== Pnn – Pinin, Rattus norvegicus [D3ZAY8] ==

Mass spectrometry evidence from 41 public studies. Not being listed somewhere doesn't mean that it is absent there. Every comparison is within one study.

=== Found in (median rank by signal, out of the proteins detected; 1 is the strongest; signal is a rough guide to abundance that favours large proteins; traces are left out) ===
  R28 cells: #400 of 4200 (1 study)
  heart primordium: #740 of 7200 (1 study)
  primitive heart tube: #980 of 7100 (1 study)
  INS-1 cells: #930 of 5000 (1 study)
  nucleus accumbens: #1400 of 5900 (2 studies, 1300 to 1400)
  INS-1E cells: #1800 of 10000 (1 study)
  atrial cardiomyocytes: #1200 of 4400 (1 study)
  cortical neurons: #1300 of 4700 (1 study)
  neurointermediate lobe of pituitary: #1700 of 7400 (2 studies, 1500 to 1900)
  ependymal cells: #670 of 1100 (1 study)
  cardiomyocytes: #1500 of 4700 (2 studies)
  cardiomyocyte-neuron co-culture: #1100 of 2500 (1 study)
  NR8383 cells: #1800 of 6000 (1 study)
  spermatids: #1500 of 4200 (1 study)
  astrocytes: #1400 of 3700 (1 study)
  thymus: #1500 of 3800 (1 study)
  spermatocytes: #1600 of 4300 (1 study)
  hippocampus: #2100 of 6800 (4 studies, 250 to 2800)
  heart: #2000 of 6500 (2 studies, 1800 to 2200)
  cerebellum molecular layer: #1900 of 5100 (1 study)
  bone marrow mesenchymal stromal cells: #2200 of 7300 (1 study)
  brain: #2000 of 6100 (2 studies, 1000 to 3000)
  medial prefrontal cortex: #1800 of 4500 (1 study)
  glomerulus: #2100 of 6200 (1 study)
  lung: #2300 of 7600 (2 studies, 1600 to 3100)
  oligodendrocyte precursor cells: #1600 of 3400 (1 study)
  Sertoli cells: #2100 of 4400 (1 study)
  PC12 cells: #1900 of 3600 (1 study)
  kidney tubules: #2600 of 5900 (1 study)
  liver: #2000 of 3500 (4 studies, 1600 to 3100)
  kidney: #3000 of 7300 (3 studies, 1700 to 3600)
  cerebellar white matter: #2600 of 4900 (1 study)
  frontal cortex: #3200 of 6700 (1 study)
  medial amygdala: #2700 of 4500 (1 study)
  cultured neuronal cells: #3700 of 6300 (1 study)
  submandibular gland: #3200 of 4700 (1 study)

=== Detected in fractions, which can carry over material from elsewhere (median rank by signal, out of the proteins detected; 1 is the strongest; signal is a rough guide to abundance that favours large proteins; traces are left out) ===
  INS-1E cells, nucleus: #420 of 9300 (1 study)
  L6 myoblasts, membranes: #700 of 6200 (1 study)

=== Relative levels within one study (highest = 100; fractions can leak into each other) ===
  fractions of INS-1E cells: nucleus 100, whole 12, membranes 3, cytoplasm 1

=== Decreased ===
  3 days of differentiation vs undifferentiated myoblasts — membrane-enriched fraction of rat L6 myoblast cell line differentiated into myotubes — 1.4× (n=3)
  7-day myotubes vs undifferentiated myoblasts — membrane-enriched fraction of rat L6 myoblast cell line differentiated into myotubes — 1.3× (n=3)

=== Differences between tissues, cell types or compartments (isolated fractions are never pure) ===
  cytoplasm vs total lysate — Rattus norvegicus INS-1E cells — 20× lower (n=3)
  membrane fraction vs total lysate — Rattus norvegicus INS-1E cells — 4.7× lower (n=3)
  nucleus vs total lysate — Rattus norvegicus INS-1E cells — 8× higher (n=3)
  testis vs kidney — Rattus norvegicus — 1.6× higher (n=4)

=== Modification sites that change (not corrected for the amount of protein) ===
  S66 phosphorylation (D3ZAY8): DNP vs untreated — differentiated rat L6 myotubes — 2× higher (n=4)
  S66 phosphorylation (D3ZAY8): thapsigargin vs untreated — differentiated rat L6 myotubes — 4× higher (n=4)
  S66 phosphorylation (D3ZAY8): hyperosmotic stress vs untreated — differentiated rat L6 myotubes — 4× higher (n=3)